Title: TGGT1_310150 (AMP-binding enzyme domain-containing protein) in Toxoplasma gondii [S7W186]

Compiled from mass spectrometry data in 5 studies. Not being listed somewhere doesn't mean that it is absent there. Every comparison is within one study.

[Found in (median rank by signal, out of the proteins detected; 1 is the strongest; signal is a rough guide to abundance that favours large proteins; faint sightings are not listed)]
* tachyzoites [no. 320 of 4400 (3 studies, 270 to 390)]
* cultured cells [no. 390 of 2600 (1 study)]

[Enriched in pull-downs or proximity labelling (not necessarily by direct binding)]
* SDHB-HA pull-down vs QCR2-HA pull-down, in anti-HA immunoprecipitations from Toxoplasma gondii tachyzoites: 6.3-fold (n=4)